# PIM1 (Lon protease homolog, mitochondrial), Saccharomyces cerevisiae

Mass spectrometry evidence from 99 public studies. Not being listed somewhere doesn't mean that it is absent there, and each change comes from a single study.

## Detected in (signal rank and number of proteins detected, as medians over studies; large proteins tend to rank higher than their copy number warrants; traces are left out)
cultured cells	no. 700 of 3000 (83 studies, middle half 510 to 880)
colonies	no. 790 of 2500 (1 study)
meiotic cells	no. 840 of 2600 (1 study)

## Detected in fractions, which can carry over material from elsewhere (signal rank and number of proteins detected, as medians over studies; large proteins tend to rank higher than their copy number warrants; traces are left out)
cultured cells, mitochondria	no. 170 of 2600 (7 studies, 26 to 520)
cultured cells, nucleus	no. 280 of 3400 (2 studies, 120 to 440)
cultured cells, carbonate-washed membranes	no. 370 of 2900 (1 study)
cultured cells, vacuolar membrane	no. 390 of 2600 (1 study)
cultured cells, crude membranes	no. 460 of 3500 (1 study)
cultured cells, 3,000 g pellet	no. 520 of 3900 (1 study)
cultured cells, 1,000 g pellet	no. 590 of 3900 (1 study)
cultured cells, ER membranes, Rtn1 immunoisolation	no. 460 of 2300 (1 study)
cultured cells, ribosomes	no. 450 of 1900 (1 study)
cultured cells, ER membranes, Elo3 immunoisolation	no. 550 of 2100 (1 study)
cultured cells, insoluble fraction	no. 740 of 3300 (1 study)
cultured cells, chromatin	no. 1000 of 4300 (2 studies, 990 to 1000)

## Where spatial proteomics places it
mitochondrion	yeast cells

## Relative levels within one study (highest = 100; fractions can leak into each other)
fractions of cultured cells: 3,000 g pellet 100, 1,000 g pellet 90, 6,000 g pellet 33, 12,000 g pellet 1, down to 78,000 g pellet 1

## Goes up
42 °C for 30 min then recovery at 25 °C vs 25 °C [soluble fraction of Saccharomyces cerevisiae cultures]: 1.7-fold (n=3)
Zeocin vs untreated, in wild-type cells [chromatin fraction of alpha-factor G1-arrested Saccharomyces cerevisiae cells]: 1.3-fold (n=3)

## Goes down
nitrogen limitation (C/N 50) vs carbon limitation [Saccharomyces cerevisiae chemostat cultures at dilution rate 0.2 per hour]: 1.4-fold (n=2)

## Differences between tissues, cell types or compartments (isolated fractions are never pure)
pellet vs supernatant fraction, unstressed [high-speed sedimentation fractions of cross-linked lysate of Saccharomyces cerevisiae cells expressing Myc-tagged Tpk3]: 3-fold lower (n=3)

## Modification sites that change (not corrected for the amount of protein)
Y530 phosphorylation (P36775): nitrogen starvation vs exponential growth, wild type [Saccharomyces cerevisiae wild-type cells grown in synthetic dextrose complete medium]: 1.6-fold lower (n=6)